Extracellular proteins in the culture medium of the cyanobacterium Synechocystis sp. PCC 6803 [1-429 of 859]

Synechocystis sp. PCC 6803 is a freshwater cyanobacterium widely used as a model for photosynthesis and nutrient acclimation. Cells were removed from the culture by centrifugation and filtration, and the proteins left in the medium were concentrated and precipitated, giving a sample of the secreted and released proteins (the exoproteome). The study grew cells under different combinations of iron and phosphate supply, and the condition of this particular sample is not specified.

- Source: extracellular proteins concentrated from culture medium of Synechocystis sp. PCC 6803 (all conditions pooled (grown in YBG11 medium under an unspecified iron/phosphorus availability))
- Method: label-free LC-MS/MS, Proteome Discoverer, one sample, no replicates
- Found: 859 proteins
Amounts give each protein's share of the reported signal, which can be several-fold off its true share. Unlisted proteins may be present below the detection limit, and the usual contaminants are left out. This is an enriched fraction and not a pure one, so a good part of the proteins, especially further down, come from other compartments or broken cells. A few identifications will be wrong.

hofG (General secretion pathway protein G) [P73704]: 9.6%; slr0366 (Slr0366 protein) [Q55583]: 5.4%; futA2 (Iron uptake protein A2) [Q55835]: 5.3%; prc (Carboxyl-terminal protease) [P73458]: 5.1%; slr0168 (Slr0168 protein) [Q55549]: 3.3%; slr0364 (Slr0364 protein) [Q55582]: 2.9%; slr5005 (Slr5005 protein) [Q6ZEX5]: 2.4%; slr1908 (Slr1908 protein) [P73103]: 1.8%; sll0723 (Sll0723 protein) [P74647]: 1.6%; cbbL (Ribulose bisphosphate carboxylase large chain) [P54205]: 1.5%; glnA (Glutamine synthetase) [P77961]: 1.5%; frpC (Iron-regulated protein) [P73019]: 1.4%; slr1940 (Slr1940 protein) [P74500]: 1.4%; sll1837 (Sll1837 protein) [P73107]: 1.2%; sll0319 (Sll0319 protein) [P74789]: 1.2%; sll1491 (Uncharacterized WD repeat-containing protein sll1491) [P74598]: 1.1%; slr1410 (Uncharacterized WD repeat-containing protein slr1410) [P73595]: 0.91%; slr0897 (Endoglucanase) [Q55365]: 0.9%; slr0708 (Slr0708 protein) [Q55972]: 0.89%; cmpA (Bicarbonate-binding protein CmpA) [Q55460]: 0.83%; sll0645 (Sll0645 protein) [P72952]: 0.82%.
sll0997 (Probable thylakoid lumen protein sll0997) [P73126]: 0.8%; sll0654 (Alkaline phosphatase) [P72939]: 0.79%; slr2018 (Slr2018 protein) [P73238]: 0.79%; sll1483 (Protein sll1483) [P74615]: 0.78%; slr1028 (Slr1028 protein) [P73139]: 0.76%; slr1841 (Slr1841 protein) [P73409]: 0.75%; sll1785 (Sll1785 protein) [P73600]: 0.71%; sll0314 (Sll0314 protein) [Q55648]: 0.7%; fabI (Enoyl-[acyl-carrier-protein] reductase [NADH] FabI) [P73016]: 0.7%; sll0293 (Sll0293 protein) [Q55547]: 0.65%; slr1852 (Slr1852 protein) [P73603]: 0.65%; nrtA (Nitrate/nitrite binding protein NrtA) [P73452]: 0.64%; sll0588 (Sll0588 protein) [Q55862]: 0.63%; guaB (IMP dehydrogenase subunit) [P73853]: 0.63%; cpcC2 (Phycobilisome 32.1 kDa linker polypeptide, phycocyanin-associated, rod 2) [P73204]: 0.61%; slr1944 (Slr1944 protein) [P74506]: 0.58%; sll1891 (Sll1891 protein) [P74109]: 0.57%; sll0837 (Sll0837 protein) [P73762]: 0.52%; ilvC (Ketol-acid reductoisomerase (NADP(+))) [P29107]: 0.52%; hemL (Glutamate-1-semialdehyde 2,1-aminomutase) [Q55665]: 0.51%; sll1835 (Sll1835 protein) [P73111]: 0.51%.
slr2005 (Slr2005 protein) [P73222]: 0.47%; acnB (Aconitate hydratase B) [P74582]: 0.47%; slr2004 (Slr2004 protein) [P73837]: 0.46%; sll0227 (Probable peptidyl-prolyl cis-trans isomerase sll0227) [P72704]: 0.45%; slr0841 (Slr0841 protein) [Q55426]: 0.45%; slr0408 (Slr0408 protein) [P74440]: 0.44%; amiC (Negative aliphatic amidase regulator) [P74390]: 0.43%; sll1306 (Sll1306 protein) [P73597]: 0.42%; sll1559 (Soluble hydrogenase 42 kD subunit) [P74281]: 0.41%; dapL (LL-diaminopimelate aminotransferase) [Q55828]: 0.4%; sll0470 (Sll0470 protein) [Q55847]: 0.39%; sll0173 (Virginiamycin B lyase) [Q55557]: 0.37%; slr0924 (Slr0924 protein) [Q55386]: 0.37%; sll0224 (Sll0224 protein) [P72707]: 0.37%; sat (Sulfate adenylyltransferase) [P74241]: 0.36%; slr0380 (Slr0380 protein) [Q55594]: 0.36%; eno (Enolase) [P77972]: 0.35%; slr1924 (D-alanyl-D-alanine carboxypeptidase) [P74474]: 0.34%; cpcA (C-phycocyanin alpha subunit) [Q54715]: 0.33%; amiA (N-acetylmuramoyl-L-alanine amidase) [P73736]: 0.32%; slr1704 (Slr1704 protein) [P73207]: 0.32%.
sll1358 (Sll1358 protein) [P73510]: 0.31%; cpcC1 (Phycobilisome 32.1 kDa linker polypeptide, phycocyanin-associated, rod 1) [P73203]: 0.3%; mom72 (Mitochondrial outer membrane 72K protein) [P72802]: 0.28%; dctP (C4-dicarboxylase binding protein) [P73589]: 0.27%; sll1621 (Peroxiredoxin sll1621) [P73728]: 0.27%; slr8030 (Slr8030 protein) [Q6ZE62]: 0.27%; nucH (Uncharacterized protein YjiK) [P72938]: 0.27%; cpcB (C-phycocyanin beta subunit) [Q54714]: 0.26%; glnB (Nitrogen regulatory protein P-II) [Q55247]: 0.26%; slr1668 (Slr1668 protein) [P74673]: 0.26%; sll1315 (Sll1315 protein) [P73588]: 0.24%; nirA (Ferredoxin--nitrite reductase) [Q55366]: 0.24%; gnd (6-phosphogluconate dehydrogenase, decarboxylating) [P52208]: 0.24%; slr1513 (Membrane-associated protein slr1513) [P73954]: 0.24%; slr1407 (Slr1407 protein) [P73593]: 0.24%; abfB (Arabinofuranosidase) [Q55841]: 0.24%; pgi (Glucose-6-phosphate isomerase) [P52983]: 0.23%; sll0721 (Leukotoxin LtA) [P74649]: 0.23%; lexA (Transcription regulator LexA) [P73722]: 0.23%; cysM (Cysteine synthase) [P72662]: 0.22%; mrgA (Protein MrgA) [P73321]: 0.22%.
psb28 (Photosystem II reaction center Psb28 protein) [Q55356]: 0.22%; petH (Ferredoxin--NADP reductase) [Q55318]: 0.22%; glgP (Glycogen phosphorylase) [P73511]: 0.22%; sll0529 (Sll0529 protein) [Q55517]: 0.21%; lpdA (Dihydrolipoyl dehydrogenase) [P72740]: 0.21%; metK (S-adenosylmethionine synthase) [P72871]: 0.21%; slr1395 (Slr1395 protein) [P73187]: 0.21%; ilvD (Dihydroxy-acid dehydratase) [P74689]: 0.2%; slr1855 (Slr1855 protein) [P73606]: 0.2%; apcA (Allophycocyanin alpha chain) [Q01951]: 0.2%; zwf (Glucose-6-phosphate 1-dehydrogenase) [P73411]: 0.19%; sll0858 (Sll0858 protein) [P73742]: 0.19%; tuf (Elongation factor Tu) [P74227]: 0.18%; ytfC (Peptidyl-prolyl cis-trans isomerase) [P73037]: 0.18%; sll1830 (Sll1830 protein) [P73120]: 0.18%; tktA (Transketolase) [P73282]: 0.18%; slr1608 (Uncharacterized protein slr1608) [P73001]: 0.18%; hemE (Uroporphyrinogen decarboxylase) [P54224]: 0.17%; purB (Adenylosuccinate lyase) [P74384]: 0.17%; slr1506 (Slr1506 protein) [P73946]: 0.16%; cpcG (Phycobilisome rod-core linker polypeptide CpcG) [P73093]: 0.16%.
phoA (Alkaline phosphatase) [P72715]: 0.16%; rfbD (GDP-mannose 4,6-dehydratase) [P72586]: 0.16%; slr0334 (Slr0334 protein) [Q55542]: 0.15%; slr0769 (Slr0769 protein) [Q55604]: 0.15%; icd (Isocitrate dehydrogenase [NADP]) [P80046]: 0.15%; ccmK1 (Carboxysome shell protein CcmK1) [P72760]: 0.15%; slr1409 (WD repeat-containing protein slr1409) [P73594]: 0.15%; slr0280 (Slr0280 protein) [P74396]: 0.14%; slr1772 (Slr1772 protein) [P72765]: 0.14%; slr1150 (Slr1150 protein) [P73279]: 0.14%; pstS (Phosphate-binding protein) [P73785]: 0.14%; aspC (Aspartate aminotransferase) [Q55128]: 0.14%; purH (Bifunctional purine biosynthesis protein PurH) [P74741]: 0.14%; tpiA (Triosephosphate isomerase) [Q59994]: 0.13%; slr1963 (Orange carotenoid-binding protein) [P74102]: 0.13%; sll0595 (Sll0595 protein) [Q55853]: 0.13%; atpA (ATP synthase subunit alpha) [P27179]: 0.12%; slr2015 (Slr2015 protein) [P73235]: 0.12%; hup (DNA-binding protein HU) [P73418]: 0.12%; sll0172 (Sll0172 protein) [Q55558]: 0.12%; sll1298 (Putative carboxymethylenebutenolidase) [P73163]: 0.12%.
apcE (Phycobiliprotein ApcE) [Q55544]: 0.12%; sll1307 (Sll1307 protein) [P73596]: 0.12%; pgk (Phosphoglycerate kinase) [P74421]: 0.11%; slr1485 (Slr1485 protein) [P72606]: 0.11%; slr0605 (Slr0605 protein) [P74752]: 0.11%; slr0442 (Slr0442 protein) [P74375]: 0.11%; slr1270 (Slr1270 protein) [P74182]: 0.11%; lytB (Amidase enhancer) [Q55763]: 0.11%; sll5042 (Sll5042 protein) [Q6ZET8]: 0.11%; purD (Phosphoribosylamine--glycine ligase) [P74232]: 0.11%; rpoB (DNA-directed RNA polymerase subunit beta) [P77965]: 0.11%; slr2094 (D-fructose 1,6-bisphosphatase class 2/sedoheptulose 1,7-bisphosphatase) [P73922]: 0.11%; sqdB (Sulfolipid biosynthesis protein SqdB) [P73128]: 0.11%; tal (Transaldolase) [P72797]: 0.1%; rpoC2 (DNA-directed RNA polymerase subunit beta') [P73334]: 0.1%; slr0420 (Slr0420 protein) [Q55747]: 0.1%; moeB (Molybdopterin biosynthesis MoeB protein) [P74344]: 0.1%; petE (Plastocyanin) [P21697]: 0.1%; ilvE (Probable branched-chain-amino-acid aminotransferase) [P54691]: 0.1%; sll1951 (S-layer protein) [P73817]: 0.1%; gap2 (Glyceraldehyde-3-phosphate dehydrogenase 2) [P80505]: 0.099%.
slr2144 (Slr2144 protein) [P73681]: 0.099%; apcB (Allophycocyanin beta chain) [Q01952]: 0.098%; slr2071 (Slr2071 protein) [P73371]: 0.098%; slr1127 (Slr1127 protein) [P72654]: 0.096%; sll0064 (Sll0064 protein) [Q55146]: 0.095%; slr1968 (Slr1968 protein) [P74108]: 0.092%; hemF (Oxygen-dependent coproporphyrinogen-III oxidase) [P72848]: 0.09%; futA1 (Iron uptake protein A1) [P72827]: 0.09%; slr1266 (Slr1266 protein) [P74179]: 0.088%; bfrA (Bacterial ferritin) [P24602]: 0.087%; pgm (Phosphoglucomutase) [P74643]: 0.085%; pnp (Polyribonucleotide nucleotidyltransferase) [P72659]: 0.085%; IAP75 (Chloroplast import-associated channel IAP75) [P73472]: 0.085%; fusA (Elongation factor G 1) [P28371]: 0.085%; sll0630 (Sll0630 protein) [P74563]: 0.085%; slr1900 (Slr1900 protein) [P73328]: 0.084%; sll0781 (Sll0781 protein) [Q55953]: 0.081%; natB (Periplasmic binding protein of ABC transporter for natural amino acids) [Q55387]: 0.08%; ccmM (Carboxysome assembly protein CcmM) [P72758]: 0.08%; ssr1853 (Ssr1853 protein) [P72639]: 0.079%; slr1363 (Slr1363 protein) [P73537]: 0.078%.
glgB (1,4-alpha-glucan branching enzyme GlgB) [P52981]: 0.078%; rps1A (Small ribosomal subunit protein bS1A) [P73530]: 0.078%; sll1762 (Sll1762 protein) [P73643]: 0.077%; malQ (4-alpha-glucanotransferase) [P72785]: 0.077%; slr5082 (Slr5082 protein) [Q6ZEP8]: 0.076%; prlC (Oligopeptidase A) [P74571]: 0.075%; groEL1 (Chaperonin GroEL 1) [Q05972]: 0.074%; glgC (Glucose-1-phosphate adenylyltransferase) [P52415]: 0.074%; prk (Phosphoribulokinase) [P37101]: 0.073%; slr0699 (Slr0699 protein) [Q55961]: 0.073%; sll1338 (Sll1338 protein) [P74534]: 0.072%; sll0623 (Sll0623 protein) [P74577]: 0.072%; slr0581 (Slr0581 protein) [Q55408]: 0.072%; fcl (GDP-L-fucose synthase) [P72585]: 0.071%; slr1794 (Slr1794 protein) [P72799]: 0.071%; slr1087 (Slr1087 protein) [P72923]: 0.071%; rpoC1 (DNA-directed RNA polymerase subunit gamma) [P74177]: 0.071%; slr1220 (Slr1220 protein) [P73463]: 0.07%; dnaK2 (Chaperone protein DnaK2) [P22358]: 0.07%; rplB (Large ribosomal subunit protein uL2) [P73317]: 0.068%; slr2048 (Slr2048 protein) [P73091]: 0.068%.
rpoA (DNA-directed RNA polymerase subunit alpha) [P73297]: 0.067%; sll1526 (Uncharacterized protein sll1526) [P74360]: 0.064%; pqqE (Protease) [P74305]: 0.064%; ahcY (Adenosylhomocysteinase) [P74008]: 0.062%; atpD (ATP synthase subunit beta) [P26527]: 0.062%; sodB (Superoxide dismutase [Fe]) [P77968]: 0.061%; hhoA (Putative serine protease HhoA) [P72780]: 0.059%; sll0395 (Sll0395 protein) [Q55734]: 0.059%; sll0394 (Sll0394 protein) [Q55735]: 0.059%; proA2 (Gamma-glutamyl phosphate reductase 2) [Q55167]: 0.059%; rpsC (Small ribosomal subunit protein uS3) [P73314]: 0.058%; gltS (Ferredoxin-dependent glutamate synthase 2) [P55038]: 0.058%; slr1540 (Slr1540 protein) [P73424]: 0.058%; slr1263 (Slr1263 protein) [P73803]: 0.057%; gspD (General secretion pathway protein D) [P74189]: 0.057%; slr1160 (Slr1160 protein) [P74233]: 0.056%; bfrB (Bacterioferritin BfrB) [P73287]: 0.056%; sll0038 (PatA subfamily) [Q55448]: 0.056%; slr0378 (7-beta-(4-carbaxybutanamido)cephalosporanic acid acylase) [Q55592]: 0.056%; slr0825 (Slr0825 protein) [Q55413]: 0.056%; sir (Sulfite reductase [ferredoxin]) [P72854]: 0.056%.
gltX (Glutamate--tRNA ligase) [Q55778]: 0.055%; ski2 (Antiviral protein) [P74686]: 0.054%; slr1763 (Slr1763 protein) [P73040]: 0.053%; leuB (3-isopropylmalate dehydrogenase) [P73960]: 0.052%; slr0042 (Slr0042 protein) [Q59991]: 0.052%; slr2101 (Slr2101 protein) [P73929]: 0.052%; hisC (Histidinol-phosphate aminotransferase) [P73807]: 0.051%; psaD (Photosystem I reaction center subunit II) [P19569]: 0.051%; rpsB (Small ribosomal subunit protein uS2) [P74071]: 0.051%; ppa (Inorganic pyrophosphatase) [P80507]: 0.051%; argD (Acetylornithine aminotransferase) [P73133]: 0.05%; clpC (ATP-dependent Clp protease regulatory subunit) [Q55662]: 0.05%; frr (Ribosome-recycling factor) [P74456]: 0.049%; slr1342 (Slr1342 protein) [P74079]: 0.049%; ndhH (NAD(P)H-quinone oxidoreductase subunit H) [P27724]: 0.048%; slr0453 (Probable phosphoketolase) [P74690]: 0.047%; slr1931 (Slr1931 protein) [P74483]: 0.046%; psbV (Photosystem II extrinsic protein V) [Q55013]: 0.046%; leuS (Leucine--tRNA ligase) [P73274]: 0.046%; ndk (Nucleoside diphosphate kinase) [P74494]: 0.045%; slr1251 (Peptidyl-prolyl cis-trans isomerase slr1251) [P73789]: 0.045%.
slr1301 (Slr1301 protein) [P72839]: 0.045%; sll0499 (Sll0499 protein) [Q55489]: 0.044%; nusA (Transcription termination/antitermination protein NusA) [P72688]: 0.044%; gad (Glutamate decarboxylase) [P73043]: 0.044%; chlP (Geranylgeranyl diphosphate reductase) [Q55087]: 0.044%; slr1196 (Slr1196 protein) [P73344]: 0.043%; mtnP (S-methyl-5'-thioadenosine phosphorylase) [P0DJF8]: 0.043%; sll0576 (HrEpiB) [P74729]: 0.043%; gdhA (NADP-specific glutamate dehydrogenase) [P54386]: 0.043%; sll0236 (Sll0236 protein) [P73902]: 0.043%; narB (Nitrate reductase) [P73448]: 0.042%; slr0148 (Ferredoxin) [P74447]: 0.041%; slr0565 (Slr0565 protein) [Q55392]: 0.04%; sll0359 (Sll0359 protein) [P74426]: 0.04%; tig (Trigger factor) [Q55511]: 0.04%; sll0822 (Sll0822 protein) [Q55432]: 0.04%; slr1740 (Extracellular solute-binding protein) [P73732]: 0.04%; sll1775 (Sll1775 protein) [P73619]: 0.039%; sll1130 (Sll1130 protein) [P73488]: 0.039%; rpe (Ribulose-phosphate 3-epimerase) [P74061]: 0.038%; rpsD (Small ribosomal subunit protein uS4) [P48939]: 0.038%.
slr0878 (Slr0878 protein) [P73559]: 0.038%; slr1198 (Rehydrin) [P73348]: 0.038%; slr0869 (Slr0869 protein) [P73765]: 0.038%; psaC (Photosystem I iron-sulfur center) [P32422]: 0.037%; icfA (Carbonic anhydrase) [Q55136]: 0.037%; slr0592 (Slr0592 protein) [P74735]: 0.037%; groEL2 (Chaperonin GroEL 2) [P22034]: 0.037%; rpsM (Small ribosomal subunit protein uS13) [P73299]: 0.037%; slr1753 (Slr1753 protein) [P73032]: 0.037%; rplM (Large ribosomal subunit protein uL13) [P73294]: 0.037%; cpcT (Chromophore lyase CpcT/CpeT) [P74371]: 0.036%; ccmK2 (Carboxysome shell protein CcmK2) [P72761]: 0.036%; grpE (Protein GrpE) [Q59978]: 0.036%; sll1895 (Uncharacterized protein sll1895) [P74101]: 0.035%; slr1406 (Slr1406 protein) [P73592]: 0.034%; ssr1528 (Ssr1528 protein) [P74769]: 0.034%; slr1232 (Slr1232 protein) [P73477]: 0.034%; aroC (Chorismate synthase) [P23353]: 0.034%; metG (Methionine--tRNA ligase) [Q55729]: 0.034%; argC (N-acetyl-gamma-glutamyl-phosphate reductase) [P54899]: 0.034%; mtnA (Methylthioribose-1-phosphate isomerase) [P74497]: 0.034%.
cysK (Cysteine synthase) [P73410]: 0.034%; slr1624 (Slr1624 protein) [P74339]: 0.033%; sll5080 (Non-heme chloroperoxidase) [Q6ZEQ0]: 0.033%; ymxG (Processing protease) [P74016]: 0.033%; argH (Argininosuccinate lyase) [P73257]: 0.033%; pheT (Phenylalanine--tRNA ligase beta subunit) [P74296]: 0.032%; blaOXA-3 (Beta-lactamase) [Q55926]: 0.032%; sll1053 (Sll1053 protein) [P72647]: 0.032%; ggpS (Glucosylglycerol-phosphate synthase) [P74258]: 0.032%; sll1304 (Probable ketose 3-epimerase) [P73599]: 0.032%; slr0333 (Slr0333 protein) [Q55541]: 0.031%; slr1773 (Slr1773 protein) [P72768]: 0.031%; glnN (Glutamine synthetase I beta) [P77970]: 0.031%; slr2017 (Slr2017 protein) [P73237]: 0.03%; sll1036 (Sll1036 protein) [P72751]: 0.03%; dacB (Penicillin-binding protein 4) [Q55728]: 0.03%; slr5126 (Uncharacterized protein) [Q6ZEK4]: 0.03%; argF (Ornithine carbamoyltransferase) [Q55497]: 0.03%; bioU ((S)-8-amino-7-oxononanoate synthase BioU) [Q55650]: 0.03%; sll1089 (Sll1089 protein) [P74251]: 0.03%; slr1895 (Slr1895 protein) [P73323]: 0.029%.
ssr0693 (Ssr0693 protein) [P74793]: 0.029%; carB (Carbamoyl phosphate synthase large chain) [Q55756]: 0.029%; slr0001 (Slr0001 protein) [Q55660]: 0.029%; ctpB (Carboxyl-terminal protease) [P75023]: 0.029%; gltB (Ferredoxin-dependent glutamate synthase 1) [P55037]: 0.028%; slr1403 (Slr1403 protein) [P73590]: 0.028%; fbp (Fructose-1,6-bisphosphatase class 1) [P74324]: 0.028%; valS (Valine--tRNA ligase) [Q55522]: 0.028%; sll6010 (Sll6010 protein) [Q6YRT5]: 0.028%; katG (Catalase-peroxidase) [P73911]: 0.028%; slr0250 (Slr0250 protein) [P72709]: 0.027%; slr0431 (Slr0431 protein) [Q55113]: 0.027%; sll1305 (Sll1305 protein) [P73598]: 0.027%; hpf (Ribosome hibernation promotion factor) [P74518]: 0.027%; sll0051 (Sll0051 protein) [Q55162]: 0.026%; rplA (Large ribosomal subunit protein uL1) [P36236]: 0.026%; sll1618 (Sll1618 protein) [P73733]: 0.026%; slr0049 (Carboxyaminopropylagmatine dehydrogenase) [Q55131]: 0.026%; argG (Argininosuccinate synthase) [P77973]: 0.026%; rplI (Large ribosomal subunit protein bL9) [P42352]: 0.026%; slr1299 (UDP-glucose 6-dehydrogenase) [P72834]: 0.026%.
fbaA (Fructose-bisphosphate aldolase class 2) [Q55664]: 0.026%; odhB (Dihydrolipoamide acetyltransferase component of pyruvate dehydrogenase complex) [P74510]: 0.026%; sll0518 (Sll0518 protein) [Q55466]: 0.026%; sll1771 (Sll1771 protein) [P73626]: 0.025%; murA (UDP-N-acetylglucosamine 1-carboxyvinyltransferase) [Q55673]: 0.025%; rnd (Ribonuclease D) [Q55641]: 0.025%; slr0947 (OmpR subfamily) [P74314]: 0.025%; cbbS (Ribulose bisphosphate carboxylase small subunit) [P54206]: 0.025%; rpsI (Small ribosomal subunit protein uS9) [P73293]: 0.025%; sll1542 (Sll1542 protein) [P74675]: 0.025%; serA (D-3-phosphoglycerate dehydrogenase) [P73821]: 0.024%; sll0872 (Sll0872 protein) [P73565]: 0.024%; cynS (Cyanate hydratase) [Q55367]: 0.024%; lysS (Lysine--tRNA ligase) [P73443]: 0.024%; cphA (Cyanophycin synthetase) [P73833]: 0.023%; clpP3 (Probable ATP-dependent Clp protease proteolytic subunit 3) [P74467]: 0.023%; adk1 (Adenylate kinase 1) [P73302]: 0.023%; gumB (GumB protein) [P73198]: 0.022%; sll0735 (Sll0735 protein) [P74630]: 0.022%; sll7090 (DUF3692 domain-containing protein) [Q6ZEA8]: 0.021%; ileS (Isoleucine--tRNA ligase) [P73505]: 0.021%.
slr0013 (Slr0013 protein) [Q55671]: 0.021%; trxA (Thioredoxin) [P52231]: 0.021%; sll1882 (Sll1882 protein) [P74123]: 0.021%; rplU (Large ribosomal subunit protein bL21) [P74266]: 0.021%; sll1064 (Sll1064 protein) [P72631]: 0.02%; rplC (Large ribosomal subunit protein uL3) [P73320]: 0.02%; slr0782 (L-amino acid dehydrogenase) [Q55629]: 0.02%; aspS (Aspartate--tRNA(Asp/Asn) ligase) [P73851]: 0.02%; gdmH (Guanidine hydrolase) [P73270]: 0.02%; slr0635 (Slr0635 protein) [Q55712]: 0.019%; sll1682 (Alanine dehydrogenase) [P72775]: 0.019%; ureC (Urease subunit alpha) [P73061]: 0.019%; slr1391 (Slr1391 protein) [P73180]: 0.019%; zam (Acetazolamide conferring resistance protein zam) [Q46363]: 0.019%; mltA (Murein hydrolase A) [Q55666]: 0.019%; bvdR (Biliverdin reductase) [P72782]: 0.019%; clpP1 (ATP-dependent Clp protease proteolytic subunit 1) [P54416]: 0.018%; apcD (Allophycocyanin subunit alpha-B) [P72870]: 0.018%; acsA (Acetyl-coenzyme A synthetase) [Q55404]: 0.018%; opcA (Putative OxPP cycle protein OpcA) [P73720]: 0.018%; rplL (Large ribosomal subunit protein bL12) [P23349]: 0.018%.
gst (Glutathione S-transferase) [Q55139]: 0.018%; sll0873 (Carboxyaminopropylagmatine decarboxylase) [P73562]: 0.018%; sll0601 (Deaminated glutathione amidase) [P55175]: 0.018%; slr1102 (Slr1102 protein) [P72746]: 0.017%; gpmB (Phosphoglycerate mutase) [P72649]: 0.017%; gyrA (DNA gyrase subunit A) [Q55738]: 0.017%; sll1735 (Uncharacterized protein sll1735) [P73392]: 0.017%; sll0816 (Uncharacterized oxidoreductase sll0816) [P74041]: 0.017%; sll1550 (Sll1550 protein) [P74655]: 0.017%; sll1380 (Sll1380 protein) [P74162]: 0.017%; hemC (Porphobilinogen deaminase) [P73660]: 0.017%; serS (Serine--tRNA ligase) [P73201]: 0.017%; putA (Delta-1-pyrroline-5-carboxylate dehydrogenase) [P74275]: 0.017%; slr0112 (Slr0112 protein) [Q55888]: 0.017%; rplD (Large ribosomal subunit protein uL4) [P73319]: 0.016%; rpsN (Small ribosomal subunit protein uS14) [P48944]: 0.016%; infB (Translation initiation factor IF-2) [P72689]: 0.016%; sll0936 (Uncharacterized protein sll0936) [P72861]: 0.016%; ssl2781 (Ssl2781 protein) [P73945]: 0.016%; thrC (Threonine synthase) [P74193]: 0.016%; rfbE (Perosamine synthetase) [P72893]: 0.016%.
ilvA (L-threonine dehydratase) [P73375]: 0.015%; bgl (Beta-glucosidase) [P74340]: 0.015%; sll0185 (Sll0185 protein) [Q55770]: 0.015%; psaE (Photosystem I reaction center subunit IV) [P12975]: 0.015%; ccmA (Carboxysome formation protein) [P72864]: 0.015%; dfa1 (Diflavin flavoprotein A 1) [Q55393]: 0.015%; gap1 (Glyceraldehyde-3-phosphate dehydrogenase 1) [P49433]: 0.015%; sll0854 (Sll0854 protein) [P73746]: 0.015%; rplV (Large ribosomal subunit protein uL22) [P73315]: 0.015%; nifS (Cysteine desulfurase) [Q55602]: 0.015%; sll1693 (Sll1693 protein) [P73705]: 0.015%; thrS (Threonine--tRNA ligase) [Q55806]: 0.015%; argZ (Bifunctional arginine dihydrolase/ornithine cyclodeaminase ArgZ) [P74535]: 0.015%; rplR (Large ribosomal subunit protein uL18) [P73305]: 0.014%; slr1431 (Slr1431 protein) [P74540]: 0.014%; rplS (Large ribosomal subunit protein bL19) [P36239]: 0.014%; slr1681 (Slr1681 protein) [P74276]: 0.014%; slr1930 (Slr1930 protein) [P74482]: 0.014%; sll0830 (Elongation factor G-like protein) [Q55421]: 0.014%; dxr (1-deoxy-D-xylulose 5-phosphate reductoisomerase) [Q55663]: 0.014%; sll1378 (Sll1378 protein) [P74164]: 0.014%.
slr1234 (Uncharacterized HIT-like protein slr1234) [P73481]: 0.014%; sll0141 (Sll0141 protein) [P74462]: 0.014%; sll0471 (Sll0471 protein) [Q55846]: 0.013%; sll0625 (Sll0625 protein) [P74574]: 0.013%; sll1532 (Sll1532 protein) [P74351]: 0.013%; hemB (Delta-aminolevulinic acid dehydratase) [P77969]: 0.013%; slr1628 (Slr1628 protein) [P74345]: 0.013%; rpsG (Small ribosomal subunit protein uS7) [P74229]: 0.013%; cpcS1 (Chromophore lyase CpcS/CpeS 1) [P73747]: 0.013%; fusB (Elongation factor G 2) [P74228]: 0.013%; rfbG (CDP-glucose-4,6-dehydratase) [P72886]: 0.013%; nusG (Transcription termination/antitermination protein NusG) [P36265]: 0.013%; gltA (Citrate synthase) [Q59977]: 0.013%; slr1177 (Slr1177 protein) [P74704]: 0.012%; slr0075 (Probable ATP-dependent transporter slr0075) [Q55791]: 0.012%; sll0022 (Sll0022 protein) [Q55659]: 0.012%; rplQ (Large ribosomal subunit protein bL17) [P73296]: 0.012%; minC (Probable septum site-determining protein MinC) [Q55901]: 0.012%; murF (UDP-N-acetylmuramoyl-tripeptide--D-alanyl-D-alanine ligase) [P45450]: 0.012%; topA (DNA topoisomerase 1) [P73810]: 0.012%; slr0719 (Slr0719 protein) [Q55201]: 0.012%.
rnj (Ribonuclease J) [P54123]: 0.012%; purN (Phosphoribosylglycinamide formyltransferase) [Q55172]: 0.012%; mdh (Malate dehydrogenase) [Q55383]: 0.012%; slr2016 (Slr2016 protein) [P73236]: 0.012%; adhA (Aldehyde reductase AdhA) [P74721]: 0.012%; slr1438 (Slr1438 protein) [P73504]: 0.012%; hisD (Histidinol dehydrogenase) [P73058]: 0.012%; phaA (Acetyl-CoA acetyltransferase) [P73825]: 0.012%; rfbA (Glucose-1-phosphate thymidylyltransferase) [Q55689]: 0.012%.

Near the top are proteins typical of the cyanobacterial exoproteome: the pilin-like secretion protein HofG, the periplasmic iron-binding protein FutA2, the carboxyl-terminal protease Prc, and several uncharacterized secreted proteins. Alkaline phosphatase and the iron-regulated protein FrpC are also detected, and both tend to respond to phosphate or iron supply. Abundant cytoplasmic enzymes such as the RuBisCO large chain and glutamine synthetase are probably released by lysed cells and should not be read as secreted proteins.